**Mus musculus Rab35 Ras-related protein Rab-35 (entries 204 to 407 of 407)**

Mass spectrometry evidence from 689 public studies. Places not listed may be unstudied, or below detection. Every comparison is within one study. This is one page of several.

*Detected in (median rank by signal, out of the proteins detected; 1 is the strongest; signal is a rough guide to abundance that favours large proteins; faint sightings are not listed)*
  Ba/F3 cells — rank 2300 of 5300 (2 studies, 2100 to 2500)
  NSC-34 cells — rank 2500 of 6300 (1 study)
  ileum — rank 2500 of 6100 (1 study)
  pancreas — rank 2700 of 7400 (2 studies, 2500 to 3000)
  proximal colon — rank 2500 of 5900 (1 study)
  distal colon — rank 2500 of 6000 (1 study)
  embryonic stem cells — rank 2300 of 5000 (23 studies, middle half 1700 to 2600)
  MIN6 cells — rank 2400 of 5600 (2 studies, 1900 to 2900)
  spermatogonia — rank 2200 of 4600 (1 study)
  lymph node fibroblastic reticular cells — rank 1700 of 2800 (1 study)
  intestinal organoids — rank 2400 of 5300 (2 studies, 1800 to 2900)
  LM3 cells — rank 2500 of 5800 (1 study)
  pulmonary artery smooth muscle cells — rank 1500 of 2200 (1 study)
  kidney medullary cells — rank 2100 of 4200 (1 study)
  cortical cultures — rank 2100 of 4200 (1 study)
  Hoxb8-FL cells — rank 1700 of 2600 (1 study)
  bone marrow pro/pre-B cells — rank 2100 of 4200 (1 study)
  marginal zone B cells — rank 2300 of 4900 (1 study)
  splenic marginal zone B cells — rank 2300 of 4900 (1 study)
  sublingual gland — rank 2100 of 3900 (1 study)
  cortical GFP-negative cells — rank 2100 of 3900 (2 studies, 1900 to 2200)
  B16-F10 cells — rank 2900 of 7400 (1 study)
  NIH-3T3 cells — rank 2300 of 4900 (7 studies, 1000 to 3900)
  pre-B cells — rank 1800 of 3000 (2 studies, 1500 to 2100)
  testis — rank 2800 of 7200 (5 studies, 2600 to 4600)
  lineage-negative bone marrow cells — rank 2100 of 4000 (1 study)
  alveolar type 2 cells — rank 2000 of 3700 (1 study)
  late 2-cell embryo — rank 2400 of 5200 (2 studies, 2000 to 2800)
  saliva — rank 1800 of 2700 (1 study)
  Paneth cells (Mus musculus with Salmonella enterica) — rank 2300 of 4600 (1 study)
  primary myoblasts — rank 2400 of 5000 (2 studies, 1900 to 2900)
  prostate — rank 1900 of 3100 (2 studies, 1800 to 2000)
  blood plasma — rank 1700 of 2400 (1 study)
  pericytes — rank 2400 of 5000 (1 study)
  diaphragm — rank 2700 of 6100 (1 study)
  cancer-associated fibroblasts — rank 2500 of 5500 (1 study)
  CGR8 cells — rank 2600 of 6000 (1 study)
  left ventricle — rank 2400 of 4900 (4 studies, 1900 to 3000)
  right atrium — rank 2500 of 5500 (2 studies, 2100 to 2900)
  right ventricle — rank 2400 of 4900 (3 studies, 2200 to 2900)
  left atrium — rank 2500 of 5300 (2 studies, 2100 to 2900)
  Th17 cells — rank 2400 of 4600 (2 studies, 2100 to 2600)
  granulosa cells — rank 2000 of 3200 (1 study)
  AML cells — rank 2600 of 5600 (1 study)
  naive CD4+ T cells — rank 2200 of 3800 (3 studies, 1800 to 2200)
  aorta — rank 2400 of 4400 (3 studies, 1600 to 2600)
  neocortex — rank 2600 of 5100 (1 study)
  podocytes — rank 2700 of 5500 (2 studies, 1000 to 4300)
  lung fibroblasts — rank 3100 of 7100 (1 study)
  tibialis anterior muscle — rank 2000 of 3000 (1 study)
  gastruloids — rank 2600 of 5000 (1 study)
  skin fibroblasts — rank 2700 of 5400 (1 study)
  oocytes — rank 2300 of 3700 (3 studies, 900 to 3500)
  reprogrammed hepatocytes — rank 2400 of 3800 (1 study)
  sperm — rank 2600 of 4600 (2 studies, 2200 to 2900)
  ovary — rank 3300 of 6900 (2 studies, 2000 to 4600)
  NCU10K cells — rank 2400 of 3600 (1 study)
  Hoxb8 progenitor cells — rank 2800 of 4800 (1 study)
  forepaw — rank 2400 of 3500 (1 study)
  ML-1 cells — rank 3400 of 7000 (1 study)
  cardiac outflow tract — rank 3200 of 6200 (1 study)
  spinal cord neural stem cells — rank 3000 of 5400 (1 study)
  MII oocytes — rank 3000 of 5200 (2 studies, 2800 to 3100)
  late 1-cell embryo — rank 3000 of 5200 (2 studies, 2800 to 3300)
  activated CD4+ T cells — rank 2900 of 4800 (1 study)
  iKras PDAC cells — rank 3000 of 5100 (1 study)
  embryo — rank 3100 of 5400 (2 studies)
  blastocyst — rank 2800 of 4400 (3 studies, 1600 to 3400)
  muscle stem cells — rank 3300 of 5900 (2 studies, 2000 to 4600)
  colon (Mus musculus with Citrobacter rodentium) — rank 2900 of 4700 (1 study)
  E0771 cells — rank 3500 of 6000 (1 study)
  immortalized macrophages — rank 3300 of 4900 (1 study)
  head — rank 3600 of 5800 (1 study)
  spermatocytes — rank 4700 of 7000 (1 study)

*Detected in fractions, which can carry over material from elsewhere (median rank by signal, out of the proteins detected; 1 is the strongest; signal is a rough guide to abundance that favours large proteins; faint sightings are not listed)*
  hepatic stellate cells, membranes — rank 11 of 3900 (1 study)
  brain endothelial cells, extracellular vesicles — rank 120 of 4900 (1 study)
  gonadal white adipocytes, culture medium — rank 160 of 6900 (1 study)
  B16-F10 cells, extracellular vesicles — rank 73 of 1300 (1 study)
  T-cell blasts, exosomes — rank 150 of 3100 (1 study)
  T-cell blasts, T-cell immunological synaptosomes — rank 180 of 3300 (1 study)
  mesothelial cells, membranes — rank 260 of 6000 (1 study)
  K7M2 cells, extracellular vesicles — rank 92 of 700 (1 study)
  cultured cancer cell lines, extracellular vesicles — rank 140 of 1400 (1 study)
  cytotoxic T cells, extracellular vesicles — rank 150 of 1500 (1 study)
  small intestinal epithelial cells, membranes — rank 320 of 6400 (1 study)
  C2C12 cells, nucleus — rank 330 of 5800 (1 study)
  skeletal muscle, soluble fraction — rank 250 of 3100 (1 study)
  hepatic stellate cells, cytosol — rank 280 of 3100 (1 study)
  mesothelial cells, cytosol — rank 260 of 2600 (1 study)
  67NR cells, extracellular vesicles — rank 110 of 510 (1 study)
  cortical neuron neurites, neurites — rank 430 of 4500 (1 study)
  Melan-A cells, extracellular vesicles — rank 190 of 830 (1 study)
  brain, myelin — rank 240 of 1300 (2 studies, 220 to 260)
  bone marrow-derived macrophages, phagosomes — rank 310 of 2100 (1 study)
  forebrain, integral membranes — rank 310 of 1900 (1 study)
  MH-S cells, extracellular vesicles — rank 480 of 4300 (1 study)
  inferior colliculus, synaptosome-enriched P2 fraction — rank 510 of 4700 (1 study)
  cortical neurons, membranes — rank 330 of 1900 (1 study)
  brain and spinal cord, myelin — rank 510 of 4400 (1 study)
  dermal microvascular endothelial cells, extracellular vesicles — rank 450 of 3300 (1 study)
  hippocampus, autophagic vesicles — rank 350 of 1800 (1 study)
  TKE2 cells, extracellular vesicles — rank 300 of 1200 (1 study)
  cerebral cortex, synaptosomes — rank 710 of 6400 (2 studies, 640 to 780)
  brain, extracellular vesicles — rank 480 of 2900 (2 studies, 460 to 510)
  striatum, synaptic membranes — rank 470 of 2700 (2 studies, 310 to 620)
  E0771 LM2 cells, plasma membrane — rank 530 of 3300 (1 study)
  RAW264.7 cells, phagosomes — rank 510 of 2800 (1 study)
  hippocampus, synaptosomes — rank 680 of 4800 (5 studies, 580 to 1200)
  cortical neuron soma, soma — rank 760 of 5800 (1 study)
  lung, integral membranes — rank 470 of 2200 (1 study)
  brain, synaptosomes — rank 440 of 1800 (1 study)
  cerebral cortex, cytosol — rank 940 of 8200 (1 study)
  C2C12 cells, cytoplasm — rank 910 of 6900 (1 study)
  hippocampus, P2 membrane fraction — rank 590 of 2900 (1 study)
  frontal cortex, synaptosomes — rank 610 of 3000 (1 study)
  hippocampus, cytosol — rank 1000 of 7800 (1 study)
  spleen, integral membranes — rank 540 of 2200 (1 study)
  retina, membranes — rank 740 of 4200 (1 study)
  kidney, integral membranes — rank 480 of 1700 (1 study)
  brain, membranes — rank 760 of 4300 (2 studies, 600 to 920)
  bone marrow, membranes — rank 1100 of 8500 (1 study)
  intestine, integral membranes — rank 520 of 1900 (1 study)
  brain microvessels, microvascular fragments — rank 1100 of 9100 (1 study)
  spinal cord, insoluble fraction — rank 740 of 3800 (1 study)
  urinary bladder, integral membranes — rank 520 of 1800 (1 study)
  striatum, synaptosomes — rank 1100 of 7800 (1 study)
  brain, mitochondria — rank 700 of 3100 (1 study)
  striatum synaptosomes, synaptosomes — rank 660 of 2500 (1 study)
  heart left ventricle, soluble fraction — rank 980 of 5500 (1 study)
  prefrontal cortex, synaptic membranes — rank 740 of 3100 (1 study)
  brown adipocytes, mitochondria — rank 760 of 3200 (1 study)
  lung, extracellular vesicles — rank 800 of 3600 (1 study)
  synaptosomes — rank 740 of 3000 (1 study)
  induced regulatory T cells, cell surface — rank 650 of 2400 (1 study)
  hippocampus, FACS-sorted mossy fiber synaptosomes — rank 670 of 2400 (1 study)
  small intestinal epithelial cells, cytosol — rank 990 of 4900 (1 study)
  heart, mitochondria — rank 830 of 3000 (1 study)
  brain, synaptoneurosomes — rank 1000 of 4300 (1 study)
  cerebellum, synaptic membranes — rank 850 of 3000 (1 study)
  cerebral cortex, synaptoneurosomes — rank 1500 of 8600 (1 study)
  retina outer nuclear layer, outer nuclear layer — rank 950 of 3200 (1 study)
  GT1-7 cells, light organelle pellet — rank 1000 of 3500 (1 study)
  heart, membranes — rank 1100 of 3800 (2 studies, 790 to 1300)
  brown adipose tissue, mitochondria — rank 1200 of 4300 (1 study)
  embryonic stem cells, nucleus — rank 1700 of 6700 (1 study)

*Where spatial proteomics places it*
  plasma membrane — cortical neurons, E14TG2a cells

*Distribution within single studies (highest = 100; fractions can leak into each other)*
  brain 100, kidney 57, liver 28
  kidney 100, lung 53, spleen 52, thymus 47
  tendon 100, muscle-tendon junction 27, skeletal muscle 22
  cultured microglia 100, microglia 80, BV-2 cells 43
  brain 100, liver 64, kidney 55
  brain 100, lung 90, gonadal adipose tissue 73, subcutaneous white adipose tissue 63, down to small intestine 9
  dorsal spinal cord 100, dorsal root ganglion 9, sciatic nerve 9, paw skin 5
  fractions of 4T1 cells: small extracellular vesicles 100, large extracellular vesicles 34, 2800 g pellet 28, blebbisomes 25, down to motile vesicles 23

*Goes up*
  LPS + IL-4 stimulation vs naive, in primary B cells from mouse lymph nodes, activated in culture: 2.3x (n=3)
  rapamycin vs no rapamycin, both with anti-IgM + anti-CD40 + IL-4, in primary B cells from mouse lymph nodes, activated in culture: 1.6x (n=3)
  activated vs naive, in primary B cells from mouse lymph nodes: 1.5x (n=3)
  LPS and IL-4 (24 h) vs naive, in CD19+ B cells sorted from lymph nodes of adult C57BL/6 mice: 2.5x (n=3)
  anti-CD40 + IL-4 (40 h) vs naive, in B cells purified from lymph nodes of adult C57BL/6 mice: 3.9x (n=3)
  Compound 27 Elovl1 inhibitor (7 days) vs vehicle, in membrane fraction of bone marrow cells from INR leukemic mice co-cultured with bone marrow endothelial cells: 1.7x (n=3)
  cold (6 °C) for 7 days vs thermoneutrality (30 °C), in crude mitochondrial fraction from brown adipose tissue of adult mice: 1.6x (n=3)
  RDEB vs wild type, 3-4 weeks old, in forepaws of mice: 4.9x (n=3)
  day 4 neutrophils vs day 0 progenitors, control cells, in neutrophils differentiated from mouse Hoxb8 cells for 4 days vs mouse Hoxb8 cell-derived progenitors, before differentiation: 2.8x (n=3)
  4 weeks vs 1 week of age, in kidney of C57BL/6J mice: 1.7x (n=10)
  AML1-ETO-driven vs MLL-AF9-driven leukemia, in leukemia stem cell-enriched GFP+Kit+ bone marrow cells from mice transplanted with LSK cells transduced with an oncogene: 1.6x (n=4)
  osmotic stress (sucrose 450 mosm/L, 24 h) vs control medium, both mock transfected, in mouse embryonic fibroblast (MEF) cells: 1.9x (n=5)
  E15.5 vs E14, in neocortex lysate of CD-1 mice: 2.4x (n=3)
  E17 vs E15.5, in polysome fraction from neocortex of CD-1 mice: 1.7x (n=3)
  postnatal day 15 vs day 10, in oocytes isolated from mouse ovaries: 1.8x (n=6)

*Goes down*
  trametinib plus nintedanib (7 days) vs untreated, in secreted proteins in concentrated culture supernatant of mouse 9091 pancreatic cancer cells: 1.6x (n=3)
  120 h vs 0 h, in mouse embryonic stem cell-derived gastruloids: 1.6x (n=3)
  Rab35 conditional knockout vs control, in hippocampus of newborn (P0) Nestin-Cre mice: 2.4x (n=5)
  4F mini-oocytes (day 21) vs in vivo fully grown oocytes, in oocyte-like cells (mini-oocytes) induced in culture from mouse embryonic stem cells vs fully grown oocytes collected from ovaries of mice: 7.1x (n=3)
  8F mini-oocytes (day 21) vs in vivo fully grown oocytes, in oocyte-like cells (mini-oocytes) induced in culture from mouse embryonic stem cells vs fully grown oocytes collected from ovaries of mice: 3.7x (n=3)

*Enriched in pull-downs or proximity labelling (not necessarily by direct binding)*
  astrocyte TurboID endfoot pull-down vs tdTomato control pull-down, both PBS-injected, in streptavidin pull-downs of biotinylated proteins from isolated cortical blood vessels of adult mice with astrocyte-specific AAV expression: 2.2x (n=3)
  astrocyte TurboID endfoot pull-down vs tdTomato control pull-down, both LPS-injected, in streptavidin pull-downs of biotinylated proteins from isolated cortical blood vessels of adult mice with astrocyte-specific AAV expression: 2.5x (n=3)

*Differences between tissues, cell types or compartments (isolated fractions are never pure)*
  MoVes vs small EVs, in extracellular vesicles from mouse 4T1 breast cancer cells: 3.5x lower (n=3)
  MoVes vs large EVs, in extracellular vesicles from mouse 4T1 breast cancer cells: 1.6x lower (n=3)
  brain capillary fraction vs whole brain lysate, in Mus musculus: 2.8x lower (n=4)
  isolated brain endothelial cells vs full brain tissue, in Mus musculus: 2.3x lower (n=4)
  dorsal spinal cord vs dorsal root ganglia, in Mus musculus: 11x higher (n=6)
  kidney vs brain, in Mus musculus: 1.8x lower (n=2)
  kidney vs liver, ZT10, in Mus musculus nuclear extract: 2.5x higher (n=3)
  left atrium vs left ventricle, in heart tissue of mice: 1.7x higher (n=3)
  liver vs heart, in Mus musculus mitochondria: 4.7x higher (n=5)
  liver vs brain, in Mus musculus: 3.5x lower (n=2)
  liver vs brain, in Mus musculus: 1.6x lower (n=2)
  lung vs kidney, in Mus musculus: 2.1x lower (n=3)
  lung vs liver, ZT7, in Mus musculus nuclear extract: 4.1x higher (n=3)
  lung vs liver, ZT10, in Mus musculus nuclear extract: 2.5x higher (n=3)
  nucleus vs cytosol, in mouse neural stem cells: 1.9x higher (n=4)
  sorted mast cells vs total peritoneal exudate cells, in Mus musculus: 1.7x higher (n=6)
  TIS vs parental cell lysate, in Mus musculus T-cell blasts: 42x higher (n=3)
  exosomes vs parental cell lysate, in Mus musculus T-cell blasts: 66x higher (n=3)
  TIS vs parental cell lysate, in Mus musculus T-cell blasts: 55x higher (n=3)
  exosomes vs parental cell lysate, in Mus musculus T-cell blasts: 13x higher (n=3)
  tendon vs central muscle, in soleus muscle of mice, dissected into parts: 4.4x higher (n=4)
  tendon vs muscle-tendon junction, in soleus muscle of mice, dissected into parts: 3.2x higher (n=4)

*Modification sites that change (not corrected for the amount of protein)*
  Y37 phosphotyrosine (Q6PHN9): Fgfr2 lacking exon 18 vs full-length Fgfr2, in mouse NMuMG mammary epithelial cells stably expressing the indicated construct: 2.7x higher (n=3)
  Y5 phosphorylation (Q6PHN9): insulin (100 nM, 10 min) vs no insulin, in control cells, in mouse 3T3-L1 adipocytes differentiated in culture: quantified only in control insulin (n=6)
  Y5 phosphorylation (Q6PHN9): insulin (100 nM, 10 min) vs no insulin, in MPQ-treated cells, in mouse 3T3-L1 adipocytes differentiated in culture: quantified only in MPQ insulin (n=4)
  Y5 phosphorylation (Q6PHN9): antimycin A vs untreated, both insulin-stimulated, in mouse 3T3-L1 adipocytes differentiated in culture: 2.8x lower (n=4)
  Y5 phosphotyrosine (Q6PHN9): Fgfr2 lacking exon 18 vs full-length Fgfr2, in mouse NMuMG mammary epithelial cells stably expressing the indicated construct: 3.8x higher (n=3)